Title: Streptococcus pneumoniae strain 180-15 proteome in glucose-RPMI versus serum [1-179 of 359]

A clinical pneumococcal strain was grown either in chemically defined RPMI medium with glucose or in serum, which mimics the bloodstream. Serum cultures were started at higher density and harvested after two hours, while RPMI cultures were taken at mid-exponential phase. The two conditions therefore differ in nutrients and also in growth stage.

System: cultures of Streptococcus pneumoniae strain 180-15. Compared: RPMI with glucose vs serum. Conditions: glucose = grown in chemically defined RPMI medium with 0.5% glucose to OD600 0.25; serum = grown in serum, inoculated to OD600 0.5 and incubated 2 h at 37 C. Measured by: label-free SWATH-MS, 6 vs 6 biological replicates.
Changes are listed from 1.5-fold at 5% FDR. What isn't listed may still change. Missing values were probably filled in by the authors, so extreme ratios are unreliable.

Of 844 proteins compared, 177 were higher and 182 lower in “glucose” than in “serum”.

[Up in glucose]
* WP_000767245.1 (helicase-exonuclease AddAB subunit AddA) — 20-fold, q=2e-07
* WP_001843991.1 (phosphoribosylaminoimidazolesuccinocarboxamide synthase) — 16-fold, q=3e-09
* WP_000182558.1 (phosphoribosylformylglycinamidine cyclo-ligase) — 11-fold, q=2e-09
* WP_000805600.1 (5-(carboxyamino)imidazole ribonucleotide mutase) — 11-fold, q=4e-07
* WP_000167082.1 (bifunctional phosphoribosylaminoimidazolecarboxamide formyltransferase/IMP cyclohydrolase) — 9.2-fold, q=2e-08
* WP_001181047.1 (alpha-amylase) — 8.7-fold, q=8e-05
* WP_000748889.1 (peptide ABC transporter substrate-binding protein) — 8.4-fold, q=2e-08
* WP_000835715.1 (energy-coupling factor transporter ATPase) — 8.4-fold, q=1e-05
* WP_000361178.1 (phosphoribosylformylglycinamidine synthase) — 8.4-fold, q=8e-10
* WP_000770408.1 (xanthine phosphoribosyltransferase) — 7.8-fold, q=1e-07
* WP_000610745.1 (adenylosuccinate lyase) — 7.8-fold, q=3e-07
* WP_000203654.1 (transcription antitermination factor NusB) — 7.7-fold, q=1e-05
* WP_001843998.1 (carbonic anhydrase) — 7-fold, q=1e-07
* WP_000866723.1 (response regulator transcription factor) — 6.7-fold, q=0.009
* WP_000891767.1 (amino acid ABC transporter ATP-binding protein) — 5.9-fold, q=0.004
* WP_000773673.1 (deoxyribose-phosphate aldolase) — 5.9-fold, q=0.0001
* WP_001006525.1 (DNA starvation/stationary phase protection protein) — 4.8-fold, q=6e-06
* WP_000204733.1 (L-lactate dehydrogenase) — 4.8-fold, q=6e-06
* WP_000004139.1 (TetR/AcrR family transcriptional regulator) — 4.5-fold, q=0.01
* WP_001048762.1 (ATP-dependent DNA helicase RecG) — 4.5-fold, q=0.01
* WP_000099028.1 (5-(carboxyamino)imidazole ribonucleotide synthase) — 4.3-fold, q=2e-05
* WP_000772209.1 (phosphoribosylamine--glycine ligase) — 4.3-fold, q=3e-05
* WP_001122711.1 (homoserine O-succinyltransferase) — 4.3-fold, q=0.001
* WP_000218054.1 (ketol-acid reductoisomerase) — 4.3-fold, q=2e-07
* fhs (Formate--tetrahydrofolate ligase) — 4.2-fold, q=2e-05
* WP_000138517.1 (pyridoxal 5'-phosphate synthase lyase subunit PdxS) — 4.2-fold, q=2e-06
* WP_000639580.1 (DUF1447 family protein) — 4.1-fold, q=0.0003
* WP_000199380.1 (NADP-dependent glyceraldehyde-3-phosphate dehydrogenase) — 4-fold, q=7e-07
* WP_000022813.1 (phosphopyruvate hydratase) — 4-fold, q=5e-06
* WP_000121619.1 (4-hydroxy-tetrahydrodipicolinate synthase) — 3.9-fold, q=6e-05
* WP_000158722.1 (cysteine hydrolase) — 3.9-fold, q=0.0002
* WP_000642709.1 (competence/damage-inducible protein A) — 3.8-fold, q=0.001
* WP_000794748.1 (bifunctional hydroxymethylpyrimidine kinase/phosphomethylpyrimidine kinase) — 3.7-fold, q=3e-05
* WP_000103700.1 (peptide ABC transporter permease) — 3.7-fold, q=0.003
* WP_000073423.1 (IMP dehydrogenase) — 3.4-fold, q=5e-07
* WP_000924466.1 (dihydroorotase) — 3.4-fold, q=0.009
* WP_000444037.1 (inositol monophosphatase family protein) — 3.3-fold, q=0.0007
* WP_000692438.1 (homoserine kinase) — 3.3-fold, q=0.0004
* WP_000952982.1 (threonine dehydratase) — 3.3-fold, q=0.0009
* WP_000661000.1 (aminotransferase class I/II-fold pyridoxal phosphate-dependent enzyme) — 3.3-fold, q=0.0004
* WP_001042809.1 (pyruvate kinase) — 3.3-fold, q=1e-06
* WP_000259249.1 (glutaredoxin-like protein NrdH) — 3.2-fold, q=0.001
* WP_000220633.1 (amidophosphoribosyltransferase) — 3.2-fold, q=6e-06
* WP_000833744.1 (Zn-dependent alcohol dehydrogenase) — 3.2-fold, q=4e-05
* WP_001117401.1 (4-oxalocrotonate tautomerase) — 3.2-fold, q=0.0006
* glyA (Serine hydroxymethyltransferase) — 3.1-fold, q=4e-06
* WP_000354924.1 (PFL family protein) — 3.1-fold, q=7e-07
* WP_000775047.1 (guanylate kinase) — 3.1-fold, q=2e-05
* WP_050134921.1 (TRZ/ATZ family protein) — 3.1-fold, q=0.0008
* WP_000287927.1 (glycosyltransferase) — 3-fold, q=2e-05
* WP_000934017.1 (hypothetical protein) — 3-fold, q=0.001
* WP_000759184.1 (amino acid ABC transporter substrate-binding protein) — 3-fold, q=2e-06
* WP_000759902.1 (ABC transporter permease) — 2.9-fold, q=3e-06
* WP_000137358.1 (dihydroxy-acid dehydratase) — 2.9-fold, q=2e-05
* WP_000440801.1 (30S ribosomal protein S17) — 2.8-fold, q=1e-05
* WP_000159555.1 (ABC transporter ATP-binding protein) — 2.8-fold, q=4e-05
* psaA (Manganese ABC transporter substrate-binding lipoprotein PsaA) — 2.8-fold, q=1e-05
* WP_000140849.1 (NADPH-dependent oxidoreductase) — 2.8-fold, q=0.0003
* WP_000033362.1 (dTMP kinase) — 2.8-fold, q=0.01
* WP_001096289.1 (DEAD/DEAH box helicase) — 2.8-fold, q=0.002
* licC (Choline-phosphate cytidylyltransferase) — 2.8-fold, q=0.0002
* WP_074186907.1 (endo-beta-N-acetylglucosaminidase) — 2.8-fold, q=0.008
* WP_000699369.1 (pyroglutamyl-peptidase I) — 2.8-fold, q=0.0004
* WP_000250879.1 (arylsulfatase) — 2.7-fold, q=0.01
* WP_000588549.1 (DeoR/GlpR transcriptional regulator) — 2.7-fold, q=0.01
* WP_000159176.1 (transcription repressor NadR) — 2.7-fold, q=0.02
* WP_000260666.1 (type I glyceraldehyde-3-phosphate dehydrogenase) — 2.6-fold, q=1e-05
* pyrDA (Probable dihydroorotate dehydrogenase A (fumarate)) — 2.6-fold, q=0.0007
* WP_000619143.1 (metal ABC transporter ATP-binding protein) — 2.6-fold, q=0.0001
* WP_000083614.1 (hypothetical protein) — 2.6-fold, q=0.006
* WP_000085679.1 (methionine ABC transporter ATP-binding protein) — 2.6-fold, q=0.0003
* ply (Pneumolysin) — 2.6-fold, q=1e-05
* WP_000892185.1 (hypoxanthine phosphoribosyltransferase) — 2.6-fold, q=0.0006
* WP_000742234.1 (peptide ABC transporter substrate-binding protein) — 2.5-fold, q=1e-06
* WP_000855734.1 (23S rRNA (guanosine(2251)-2'-O)-methyltransferase RlmB) — 2.5-fold, q=0.01
* WP_000219827.1 (LemA family protein) — 2.5-fold, q=0.002
* WP_000219939.1 (DegV family protein) — 2.5-fold, q=2e-05
* WP_000571415.1 (ABC transporter ATP-binding protein) — 2.5-fold, q=0.004
* fabH (Beta-ketoacyl-[acyl-carrier-protein] synthase III) — 2.5-fold, q=1e-05
* WP_000840137.1 (hypothetical protein) — 2.5-fold, q=0.05
* WP_000400059.1 (enoyl-CoA hydratase) — 2.5-fold, q=0.0003
* WP_000348123.1 (aquaporin family protein) — 2.5-fold, q=0.0001
* WP_000542477.1 (aspartate-semialdehyde dehydrogenase) — 2.4-fold, q=8e-05
* WP_000411764.1 (acetolactate synthase large subunit) — 2.4-fold, q=0.0004
* WP_000162487.1 (dihydrofolate reductase) — 2.4-fold, q=0.01
* WP_001013255.1 (tRNA pseudouridine(55) synthase TruB) — 2.4-fold, q=0.0008
* WP_000008788.1 (heavy metal translocating P-type ATPase) — 2.4-fold, q=0.003
* WP_001843973.1 (50S ribosomal protein L30) — 2.4-fold, q=3e-05
* WP_000869674.1 (aspartate kinase) — 2.4-fold, q=5e-06

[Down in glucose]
* WP_061747949.1 (30S ribosomal protein S10) — 30-fold, q=8e-10
* WP_000434650.1 (thioredoxin) — 17-fold, q=4e-08
* WP_000222980.1 (ROK family protein) — 12-fold, q=1e-05
* WP_000285727.1 (transcription antiterminator) — 11-fold, q=3e-05
* WP_000697294.1 (glycogen synthase GlgA) — 10-fold, q=2e-07
* WP_000331493.1 (50S ribosomal protein L17) — 10-fold, q=1e-06
* WP_000590563.1 (PTS sugar transporter subunit IIB) — 10-fold, q=9e-06
* WP_000687073.1 (glucose-1-phosphate adenylyltransferase subunit GlgD) — 8.5-fold, q=1e-07
* WP_000429299.1 (ribose-5-phosphate isomerase RpiA) — 8.2-fold, q=0.0001
* WP_000395918.1 (type 1 glycerol-3-phosphate oxidase) — 7.7-fold, q=2e-07
* WP_000844514.1 (bifunctional biotin--[acetyl-CoA-carboxylase] synthetase/biotin operon repressor) — 7.3-fold, q=2e-05
* rnmV (Ribonuclease M5) — 7.3-fold, q=0.0004
* WP_014632427.1 (LPXTG-anchored neuraminidase NanA) — 7.2-fold, q=1e-06
* WP_000672121.1 (carbohydrate ABC transporter substrate-binding protein) — 6.6-fold, q=3e-07
* WP_000013420.1 (carbamate kinase) — 6.5-fold, q=2e-06
* WP_000679922.1 (YSIRK-type signal peptide-containing protein) — 5.8-fold, q=5e-08
* WP_000649168.1 (alcohol dehydrogenase AdhP) — 5.5-fold, q=4e-08
* WP_099975369.1 (PTS sugar transporter subunit IIA) — 5.2-fold, q=0.0001
* WP_000185363.1 (ornithine carbamoyltransferase) — 5.1-fold, q=1e-05
* SP_0092 (Carbohydrate ABC transporter substrate-binding protein) — 4.9-fold, q=1e-06
* WP_000691719.1 (enolase) — 4.9-fold, q=1e-05
* WP_000131076.1 (DUF1694 domain-containing protein) — 4.9-fold, q=0.01
* WP_073177482.1 (tRNA dihydrouridine synthase DusB) — 4.8-fold, q=0.0001
* WP_000076776.1 (glycerol kinase) — 4.7-fold, q=2e-06
* WP_000515233.1 (DUF4982 domain-containing protein) — 4.7-fold, q=7e-07
* WP_000268677.1 (CBS domain-containing protein) — 4.7-fold, q=2e-05
* WP_000701464.1 (PTS fructose transporter subunit IIC) — 4.7-fold, q=0.0009
* WP_001232780.1 (LPXTG-anchored pullulanase SpuA) — 4.5-fold, q=2e-05
* WP_000169249.1 (6-phospho-beta-galactosidase) — 4.5-fold, q=1e-06
* WP_000076479.1 (CoA-binding protein) — 4.5-fold, q=4e-05
* WP_000120709.1 (L-lactate oxidase) — 4.5-fold, q=4e-06
* malX (Maltooligosaccharide ABC transporter solute-binding lipoprotein) — 4.4-fold, q=8e-06
* WP_000094616.1 (arginine deiminase) — 4.3-fold, q=1e-05
* WP_000156967.1 (PTS system mannose/fructose/N-acetylgalactosamine-transporter subunit IIB) — 4.3-fold, q=0.0003
* WP_000670162.1 (nitroreductase family protein) — 4.2-fold, q=1e-05
* WP_000033102.1 (phosphopentomutase) — 4.2-fold, q=5e-05
* WP_000185282.1 (PTS mannose/fructose/sorbose transporter family subunit IID) — 4.1-fold, q=5e-05
* WP_000216436.1 (Asp23/Gls24 family envelope stress response protein) — 4.1-fold, q=0.02
* lacB (Galactose-6-phosphate isomerase subunit LacB) — 4.1-fold, q=7e-05
* WP_000818137.1 (50S ribosomal protein L22) — 4-fold, q=0.0008
* WP_000974692.1 (D-alanine--D-alanine ligase) — 4-fold, q=9e-05
* WP_000290417.1 (50S ribosomal protein L32) — 4-fold, q=0.03
* WP_000350505.1 (N-acetylmuramoyl-L-alanine amidase family protein) — 4-fold, q=5e-05
* WP_000241719.1 (Gfo/Idh/MocA family oxidoreductase) — 3.9-fold, q=8e-05
* WP_001844786.1 (bifunctional methylenetetrahydrofolate dehydrogenase/methenyltetrahydrofolate cyclohydrolase) — 3.9-fold, q=0.0001
* WP_000738763.1 (sugar ABC transporter substrate-binding protein) — 3.9-fold, q=0.0001
* WP_000895048.1 (DUF948 domain-containing protein) — 3.9-fold, q=0.0003
* WP_001002359.1 (hypothetical protein) — 3.8-fold, q=0.007
* WP_000616999.1 (PTS mannose/fructose/sorbose/N-acetylgalactosamine transporter subunit IIC) — 3.8-fold, q=0.0001
* WP_000040911.1 (aminopeptidase P family protein) — 3.7-fold, q=0.0003
* WP_127821343.1 (fibronectin-binding SSURE repeat adhesin PavB) — 3.7-fold, q=0.01
* WP_000221749.1 (bifunctional hydroxymethylpyrimidine kinase/phosphomethylpyrimidine kinase) — 3.7-fold, q=3e-05
* WP_000709226.1 (ferrochelatase) — 3.5-fold, q=1e-05
* WP_000075973.1 (30S ribosomal protein S9) — 3.5-fold, q=1e-05
* WP_000981526.1 (YbaB/EbfC family nucleoid-associated protein) — 3.4-fold, q=0.0001
* WP_000263069.1 (glycoside hydrolase family 125 protein) — 3.4-fold, q=0.002
* WP_000196416.1 (Fe-S cluster assembly protein SufD) — 3.3-fold, q=1e-06
* WP_000588707.1 (transketolase) — 3.3-fold, q=0.002
* WP_000241191.1 (ROK family protein) — 3.3-fold, q=0.001
* WP_001135651.1 (N-acetylmannosamine-6-phosphate 2-epimerase) — 3.3-fold, q=3e-05
* WP_000163932.1 (aminoacyl-tRNA hydrolase) — 3.3-fold, q=0.0002
* WP_127821346.1 (enoyl-[acyl-carrier-protein] reductase FabK) — 3.3-fold, q=2e-07
* WP_000039617.1 (NAD(P)H-dependent oxidoreductase) — 3.2-fold, q=3e-06
* WP_000370238.1 (1,4-alpha-glucan branching protein GlgB) — 3.2-fold, q=0.003
* WP_001156820.1 (alpha-glucosidase) — 3.2-fold, q=8e-06
* spxB (Pyruvate oxidase) — 3.2-fold, q=1e-05
* WP_000587444.1 (bifunctional riboflavin kinase/FAD synthetase) — 3.2-fold, q=2e-05
* WP_001037342.1 (PTS lactose transporter subunit IIBC) — 3.1-fold, q=6e-05
* WP_000754546.1 (ABC transporter substrate-binding protein) — 3.1-fold, q=0.0008
* WP_001050436.1 (adenylate kinase) — 3.1-fold, q=5e-06
* WP_000054201.1 (ABC transporter ATP-binding protein) — 3.1-fold, q=1e-05
* WP_001291365.1 (methionine--tRNA ligase) — 3.1-fold, q=1e-06
* WP_000599107.1 (ribosome-associated translation inhibitor RaiA) — 3.1-fold, q=6e-06
* WP_000263201.1 (glutamine amidotransferase) — 3.1-fold, q=0.0005
* WP_000787276.1 (glucose-1-phosphate adenylyltransferase) — 3-fold, q=9e-05
* WP_000669745.1 (extracellular solute-binding protein) — 2.9-fold, q=0.02
* WP_001030357.1 (phage major capsid protein) — 2.9-fold, q=0.0004
* WP_000239146.1 (histone-lysine N-methyltransferase) — 2.9-fold, q=0.003
* WP_000974746.1 (superoxide dismutase) — 2.9-fold, q=8e-05
* WP_000865733.1 (tRNA (adenosine(37)-N6)-threonylcarbamoyltransferase complex dimerization subunit type 1 TsaB) — 2.9-fold, q=0.0009
* WP_001196960.1 (50S ribosomal protein L7/L12) — 2.9-fold, q=0.0007
* WP_001273601.1 (30S ribosome-binding factor RbfA) — 2.8-fold, q=0.0009
* WP_001232538.1 (serine hydroxymethyltransferase) — 2.8-fold, q=0.001
* WP_000710764.1 (type B 50S ribosomal protein L31) — 2.8-fold, q=0.0007
* WP_000752696.1 (dihydrolipoamide acetyltransferase) — 2.8-fold, q=3e-06
* WP_000196580.1 (beta-galactosidase) — 2.8-fold, q=5e-05
* WP_000686972.1 (Sapep family Mn(2+)-dependent dipeptidase) — 2.8-fold, q=0.0001
* WP_127821345.1 (YSIRK-type signal peptide-containing protein) — 2.8-fold, q=0.002
* WP_000109957.1 (CsbD family protein) — 2.8-fold, q=0.0005
* WP_079115387.1 (YSIRK-type signal peptide-containing protein) — 2.8-fold, q=0.0005

De novo purine synthesis enzymes (PurC, PurM, PurL, PurH, PurE) rise strongly in RPMI, consistent with the lack of purines in defined medium. On the serum side are glycogen synthesis, glycerol kinase and glycerol-3-phosphate oxidase, the arginine deiminase pathway enzymes ornithine carbamoyltransferase and carbamate kinase, and the carbohydrate-scavenging surface enzymes NanA and pullulanase SpuA.